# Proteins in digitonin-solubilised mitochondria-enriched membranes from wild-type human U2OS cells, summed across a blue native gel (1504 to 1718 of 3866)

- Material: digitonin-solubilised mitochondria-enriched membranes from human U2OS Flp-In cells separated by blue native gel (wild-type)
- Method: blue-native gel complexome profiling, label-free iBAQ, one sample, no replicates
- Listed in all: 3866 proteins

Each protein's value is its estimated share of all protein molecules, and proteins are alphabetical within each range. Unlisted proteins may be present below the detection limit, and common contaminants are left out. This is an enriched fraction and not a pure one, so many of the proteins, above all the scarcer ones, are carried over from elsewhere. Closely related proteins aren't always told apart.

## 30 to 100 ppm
ATP-binding cassette sub-family E member 1 (ABCE1): annotated in: cytoplasm and mitochondrion; Acetyl-CoA acetyltransferase, cytosolic (ACAT2): annotated in: cytoplasm and cytosol; Golgi resident protein GCP60 (ACBD3): annotated in: Golgi and mitochondrion; Peroxisomal acyl-coenzyme A oxidase 3 (ACOX3): annotated in: peroxisome; Long-chain-fatty-acid--CoA ligase 1 (ACSL1): annotated in: mitochondrion and peroxisome; Disintegrin and metalloproteinase domain-containing protein 10 (ADAM10): annotated in: cell membrane and Golgi; Adhesion G protein-coupled receptor E5 (ADGRE5): annotated in: cell membrane and secreted; ADP-dependent glucokinase (ADPGK): annotated in: secreted; Proteasomal ubiquitin receptor ADRM1 (ADRM1): annotated in: cytoplasm and nucleus; Adenylate kinase isoenzyme 1 (AK1): annotated in: cytoplasm; A-kinase anchor protein 12 (AKAP12): annotated in: cytoplasm and cell cortex; Fructose-bisphosphate aldolase C (ALDOC); Chitobiosyldiphosphodolichol beta-mannosyltransferase (ALG1): annotated in: endoplasmic reticulum; Anoctamin-6 (ANO6): annotated in: cell membrane; Annexin A8-like protein 1 (ANXA8L1/ANXA8); AP-1 complex subunit gamma-1 (AP1G1): annotated in: Golgi and cytoplasmic vesicle; AP-1 complex subunit mu-1 (AP1M1): annotated in: Golgi and cytoplasmic vesicle; ADP-ribosylation factor-like protein 3 (ARL3): annotated in: Golgi and cytoplasm; Armadillo repeat-containing protein 1 (ARMC1): annotated in: cytoplasm and mitochondrion; Armadillo repeat-containing X-linked protein 3 (ARMCX3): annotated in: mitochondrion and cytoplasm; Acid ceramidase (ASAH1): annotated in: lysosome and secreted; Copper transport protein ATOX1 (ATOX1).
V-type proton ATPase subunit F (ATP6V1F): annotated in: cytoplasmic vesicle and secretory vesicle; D-beta-hydroxybutyrate dehydrogenase, mitochondrial (BDH1): annotated in: mitochondrion; Bleomycin hydrolase (BLMH): annotated in: cytoplasm and cytoplasmic granule; Golgi-resident adenosine 3',5'-bisphosphate 3'-phosphatase (BPNT2): annotated in: Golgi; BRI3-binding protein (BRI3BP): annotated in: mitochondrion; eIF5-mimic protein 1 (BZW2): annotated in: cytoplasm; Calretinin (CALB2): annotated in: synapse and cell projection; Calcium/calmodulin-dependent protein kinase type II subunit delta (CAMK2D): annotated in: cell membrane and sarcolemma; Calpain-1 catalytic subunit (CAPN1): annotated in: cytoplasm and cell membrane; Calcium-regulated heat-stable protein 1 (CARHSP1): annotated in: cytoplasm and p-body; Probable cysteine--tRNA ligase, mitochondrial (CARS2): annotated in: mitochondrion; CD276 antigen (CD276): annotated in: membrane; CD70 antigen (CD70): annotated in: cell membrane; Ceramide synthase 6 (CERS6): annotated in: endoplasmic reticulum; CDGSH iron-sulfur domain-containing protein 3, mitochondrial (CISD3): annotated in: mitochondrion; Claudin domain-containing protein 1 (CLDND1); Clathrin light chain B (CLTB): annotated in: cytoplasmic vesicle membrane and membrane; Collagen alpha-1(VI) chain (COL6A1): annotated in: secreted and extracellular space; Coatomer subunit alpha (COPA): annotated in: cytoplasm and Golgi; Coatomer subunit gamma-1 (COPG1): annotated in: cytoplasm and Golgi; Cytochrome c oxidase assembly protein COX11, mitochondrial (COX11): annotated in: mitochondrion; Cysteine-rich protein 2 (CRIP2).
Rootletin (CROCC): annotated in: cytoplasm and cytoskeleton; Casein kinase II subunit alpha (CSNK2A1/CSNK2A3): annotated in: nucleus; Catenin beta-1 (CTNNB1): annotated in: cytoplasm and nucleus; Dipeptidyl peptidase 1 (CTSC): annotated in: lysosome; Cullin-4B (CUL4B): annotated in: cytoplasm and nucleus; Protein CutA (CUTA); Cytochrome b-245 chaperone 1 (CYBC1): annotated in: endoplasmic reticulum; DAZ-associated protein 1 (DAZAP1): annotated in: cytoplasm and nucleus; Drebrin (DBN1): annotated in: cytoplasm and cell projection; ATP-dependent RNA helicase DDX3X (DDX3X/DDX3Y): annotated in: cell membrane and nucleus; Probable ATP-dependent RNA helicase DDX47 (DDX47): annotated in: nucleus and nucleolus; Protein diaphanous homolog 1 (DIAPH1): annotated in: cell membrane and cell projection; DnaJ homolog subfamily C member 3 (DNAJC3): annotated in: endoplasmic reticulum; Dihydropyrimidinase-related protein 3 (DPYSL3): annotated in: cytoplasm and cell projection; Ethylmalonyl-CoA decarboxylase (ECHDC1): annotated in: cytoplasm and cytosol; Endothelial differentiation-related factor 1 (EDF1): annotated in: cytoplasm and nucleus; Elongin-C (ELOC): annotated in: nucleus; Epithelial membrane protein 3 (EMP3): annotated in: membrane; Band 4.1-like protein 2 (EPB41L2): annotated in: cytoplasm and cytoskeleton; Ephrin type-B receptor 2 (EPHB2): annotated in: cell membrane and cell projection; Electron transfer flavoprotein-ubiquinone oxidoreductase, mitochondrial (ETFDH): annotated in: mitochondrion; Protein FAM136A (FAM136A).
Uncharacterized protein FAM241A (FAM241A): annotated in: membrane; Protein FAM50A (FAM50A): annotated in: nucleus; Protein FAM98A (FAM98A); Protein FAM98B (FAM98B): annotated in: nucleus and cytoplasm; Phenylalanine--tRNA ligase beta subunit (FARSB): annotated in: cytoplasm; FAD-dependent oxidoreductase domain-containing protein 1 (FOXRED1): annotated in: mitochondrion; Rab GDP dissociation inhibitor alpha (GDI1): annotated in: cytoplasm and Golgi; Glutamine--fructose-6-phosphate aminotransferase [isomerizing] 1 (GFPT1); Glutaredoxin-1 (GLRX): annotated in: cytoplasm; Guanine nucleotide-binding protein subunit alpha-13 (GNA13): annotated in: cell membrane and melanosome; Guanine nucleotide-binding protein G(s) subunit alpha isoforms XLas (GNAS): annotated in: cell membrane and apical cell membrane; Golgin subfamily A member 2 (GOLGA2): annotated in: Golgi and endoplasmic reticulum; Golgin subfamily B member 1 (GOLGB1): annotated in: Golgi; GrpE protein homolog 2, mitochondrial (GRPEL2): annotated in: mitochondrion; Gelsolin (GSN): annotated in: cytoplasm and cytoskeleton; Eukaryotic peptide chain release factor GTP-binding subunit ERF3A (GSPT1/GSPT2); Glutathione synthetase (GSS); Vigilin (HDLBP): annotated in: cytoplasm and nucleus; Heat shock 70 kDa protein 13 (HSPA13): annotated in: microsome and endoplasmic reticulum; Serine protease HTRA2, mitochondrial (HTRA2): annotated in: mitochondrion and endoplasmic reticulum; Iron-sulfur cluster assembly factor IBA57, mitochondrial (IBA57): annotated in: mitochondrion; Isocitrate dehydrogenase [NADP] cytoplasmic (IDH1): annotated in: cytoplasm and cytosol.
Immunoglobulin superfamily member 8 (IGSF8): annotated in: cell membrane; Importin-4 (IPO4): annotated in: cytoplasm and nucleus; IST1 homolog (IST1): annotated in: cytoplasmic vesicle and cytoplasm; Integrin alpha-V (ITGAV): annotated in: cell membrane and cell junction; Jupiter microtubule associated homolog 1 (JPT1): annotated in: nucleus and cytoplasm; Kinesin light chain 1 (KLC1): annotated in: cell projection and growth cone; Kinesin light chain 2 (KLC2): annotated in: cytoplasm and cytoskeleton; Laminin subunit beta-2 (LAMB2): annotated in: secreted and extracellular space; Prolow-density lipoprotein receptor-related protein 1 (LRP1): annotated in: cell membrane and membrane; Leucine-rich repeat-containing protein 57 (LRRC57): annotated in: membrane; Putative RNA-binding protein Luc7-like 2 (LUC7L2): annotated in: nucleus and nucleoplasm; Acyl-protein thioesterase 1 (LYPLA1): annotated in: cytoplasm and cell membrane; Dual specificity mitogen-activated protein kinase kinase 1 (MAP2K1): annotated in: cytoplasm and cytoskeleton; Microtubule-associated protein 4 (MAP4): annotated in: cytoplasm and cytoskeleton; DNA replication licensing factor MCM4 (MCM4): annotated in: nucleus and chromosome; Ribosome assembly protein METTL17, mitochondrial (METTL17): annotated in: mitochondrion; Mitochondrial fission factor (MFF): annotated in: mitochondrion and peroxisome; Mitofusin-1 (MFN1): annotated in: mitochondrion and cytoplasm; Protein AF1q (MLLT11): annotated in: nucleus and cytoplasm; rRNA methyltransferase 1, mitochondrial (MRM1): annotated in: mitochondrion; Large ribosomal subunit protein mL52 (MRPL52): annotated in: mitochondrion; Protein LYRIC (MTDH): annotated in: endoplasmic reticulum and nucleus.
Metaxin-1 (MTX1): annotated in: membrane and mitochondrion; Major vault protein (MVP): annotated in: cytoplasm and nucleus; N-alpha-acetyltransferase 50 (NAA50): annotated in: cytoplasm and nucleus; Nicotinamide phosphoribosyltransferase (NAMPT): annotated in: nucleus and cytoplasm; Nucleosome assembly protein 1-like 4 (NAP1L4): annotated in: nucleus and cytoplasm; Neural cell adhesion molecule 1 (NCAM1): annotated in: cell membrane and secreted; NADH dehydrogenase [ubiquinone] 1 alpha subcomplex assembly factor 4 (NDUFAF4): annotated in: mitochondrion and membrane; Protein arginine methyltransferase NDUFAF7, mitochondrial (NDUFAF7): annotated in: mitochondrion; Neudesin (NENF): annotated in: secreted and extracellular space; NIF3-like protein 1 (NIF3L1): annotated in: cytoplasm and nucleus; Protein NipSnap homolog 2 (NIPSNAP2): annotated in: mitochondrion; Nitric oxide-associated protein 1 (NOA1): annotated in: mitochondrion; Probable aminopeptidase NPEPL1 (NPEPL1); NAD(P)H dehydrogenase [quinone] 1 (NQO1): annotated in: cytoplasm and cytosol; 5'-nucleotidase domain-containing protein 3 (NT5DC3); Iron-sulfur cluster transfer protein NUBPL (NUBPL): annotated in: mitochondrion; Cleavage and polyadenylation specificity factor subunit 5 (NUDT21): annotated in: nucleus and cytoplasm; Nuclear pore complex protein Nup155 (NUP155): annotated in: nucleus and nuclear pore complex; Optic atrophy 3 protein (OPA3): annotated in: mitochondrion; Polyadenylate-binding protein 4 (PABPC4): annotated in: cytoplasm; Platelet-activating factor acetylhydrolase IB subunit alpha2 (PAFAH1B2): annotated in: cytoplasm; Poly [ADP-ribose] polymerase 1 (PARP1): annotated in: chromosome and nucleus.
Pyruvate carboxylase, mitochondrial (PC): annotated in: mitochondrion; Peptide deformylase, mitochondrial (PDF): annotated in: mitochondrion; Peflin (PEF1): annotated in: cytoplasm and endoplasmic reticulum; Xaa-Pro dipeptidase (PEPD); 14 kDa phosphohistidine phosphatase (PHPT1): annotated in: cytoplasm; Phosphatidylinositol 4-kinase type 2-alpha (PI4K2A): annotated in: Golgi and membrane raft; Phospholipase A-2-activating protein (PLAA): annotated in: nucleus and cytoplasm; Pyridoxal phosphate homeostasis protein (PLPBP); Phospholipid scramblase 3 (PLSCR3): annotated in: mitochondrion and nucleus; Pyridoxine-5'-phosphate oxidase (PNPO); Protein O-glucosyltransferase 3 (POGLUT3): annotated in: endoplasmic reticulum; Protein phosphatase 1G (PPM1G): annotated in: cytoplasm and membrane; Protein phosphatase 1 regulatory subunit 14B (PPP1R14B): annotated in: cytoplasm; Guanine nucleotide-exchange factor SEC12 (PREB): annotated in: endoplasmic reticulum and nucleus; 5'-AMP-activated protein kinase catalytic subunit alpha-1 (PRKAA1): annotated in: cytoplasm and nucleus; cAMP-dependent protein kinase type II-alpha regulatory subunit (PRKAR2A): annotated in: cytoplasm and cell membrane; Protein kinase C alpha type (PRKCA): annotated in: cytoplasm and cell membrane; Presenilin-1 (PSEN1): annotated in: endoplasmic reticulum and Golgi; 26S proteasome non-ATPase regulatory subunit 4 (PSMD4); Prostaglandin reductase 3 (PTGR3): annotated in: peroxisome; Peptidyl-tRNA hydrolase (PTRH1); Poliovirus receptor (PVR): annotated in: cell membrane and secreted.
Ras-related protein Rab-31 (RAB31): annotated in: Golgi and early endosome; Ras-related protein Rab-8B (RAB8B): annotated in: cell membrane and cytoplasmic vesicle; Ras-related protein Rab-9A (RAB9A): annotated in: cell membrane and endoplasmic reticulum; DNA repair protein RAD50 (RAD50): annotated in: nucleus and chromosome; RCC1-like G exchanging factor-like protein (RCC1L): annotated in: mitochondrion; Retinol dehydrogenase 14 (RDH14); ATP-dependent DNA helicase Q1 (RECQL): annotated in: nucleus; GTP-binding protein Rheb (RHEB): annotated in: endomembrane system and lysosome; mRNA cap guanine-N(7) methyltransferase (RNMT): annotated in: nucleus; Ribosomal protein eS27-like (RPS27L); Ribonucleoside-diphosphate reductase subunit M2 B (RRM2B): annotated in: cytoplasm and nucleus; Secretory carrier-associated membrane protein 4 (SCAMP4): annotated in: membrane; Protein scribble homolog (SCRIB): annotated in: cell membrane and cell junction; Translocation protein SEC63 homolog (SEC63): annotated in: endoplasmic reticulum; Splicing factor 1 (SF1): annotated in: nucleus; Splicing factor 3A subunit 1 (SF3A1): annotated in: nucleus; Sideroflexin-4 (SFXN4): annotated in: mitochondrion; Tyrosine-protein phosphatase non-receptor type substrate 1 (SIRPA/SIRPB1): annotated in: membrane; Solute carrier family 12 member 4 (SLC12A4): annotated in: cell membrane; Neutral amino acid transporter A (SLC1A4): annotated in: membrane and melanosome; Mitochondrial glutathione transporter SLC25A40 (SLC25A40): annotated in: mitochondrion; Solute carrier family 35 member F2 (SLC35F2): annotated in: membrane.
Sodium-coupled neutral amino acid symporter 2 (SLC38A2): annotated in: cell membrane; Choline transporter-like protein 1 (SLC44A1): annotated in: cell membrane and mitochondrion; Y+L amino acid transporter 2 (SLC7A6): annotated in: cell membrane; NHP2-like protein 1 (SNU13): annotated in: nucleus and nucleolus; Signal peptidase complex subunit 1 (SPCS1): annotated in: endoplasmic reticulum; Spectrin alpha chain, non-erythrocytic 1 (SPTAN1): annotated in: cytoplasm and cytoskeleton; Spectrin beta chain, non-erythrocytic 1 (SPTBN1): annotated in: cytoplasm and cytoskeleton; Serine/arginine-rich splicing factor 6 (SRSF6): annotated in: nucleus; STARD3 N-terminal-like protein (STARD3NL): annotated in: late endosome membrane; Stomatin (STOM): annotated in: cell membrane and cytoplasm; Syntaxin-7 (STX7): annotated in: early endosome membrane; Syntaxin-binding protein 2 (STXBP2); Small ubiquitin-related modifier 1 (SUMO1): annotated in: nucleus and cytoplasm; Antigen peptide transporter 2 (TAP2): annotated in: endoplasmic reticulum; Deoxyribonuclease TATDN1 (TATDN1): annotated in: nucleus; F-box-like/WD repeat-containing protein TBL1XR1 (TBL1XR1): annotated in: nucleus; Transcription elongation factor A protein 1 (TCEA1): annotated in: nucleus; V-type proton ATPase 116 kDa subunit a 3 (TCIRG1): annotated in: membrane; Teneurin-3 (TENM3): annotated in: cell membrane and cell projection; Fructose-2,6-bisphosphatase TIGAR (TIGAR): annotated in: cytoplasm and nucleus; Transmembrane protein 192 (TMEM192): annotated in: lysosome and late endosome; Cell cycle control protein 50A (TMEM30A): annotated in: membrane and cell membrane.
Thioredoxin-related transmembrane protein 2 (TMX2): annotated in: endoplasmic reticulum and mitochondrion; Torsin-1A-interacting protein 2 (TOR1AIP2): annotated in: endoplasmic reticulum and nucleus; Thyroid receptor-interacting protein 11 (TRIP11): annotated in: Golgi and cytoplasm; Pachytene checkpoint protein 2 homolog (TRIP13); CCA tRNA nucleotidyltransferase 1, mitochondrial (TRNT1): annotated in: mitochondrion and cytoplasm; Protein tweety homolog 3 (TTYH3): annotated in: cell membrane; Twinfilin-1 (TWF1): annotated in: cytoplasm and cytoskeleton; Splicing factor U2AF 35 kDa subunit (U2AF1/U2AF1L4): annotated in: nucleus; Ubiquitin-conjugating enzyme E2 variant 2 (UBE2V2); Ubiquitin-like protein 5 (UBL5): annotated in: cytoplasm and nucleus; Uridine 5'-monophosphate synthase (UMPS); Uroporphyrinogen decarboxylase (UROD): annotated in: cytoplasm and cytosol; Prefoldin subunit 3 (VBP1): annotated in: cytoplasm and nucleus; Vacuole membrane protein 1 (VMP1): annotated in: endoplasmic reticulum and cell membrane; Vacuolar protein sorting-associated protein 29 (VPS29): annotated in: cytoplasm and membrane; Endoribonuclease YbeY (YBEY): annotated in: nucleus; Centromere/kinetochore protein zw10 homolog (ZW10): annotated in: cytoplasm and endoplasmic reticulum.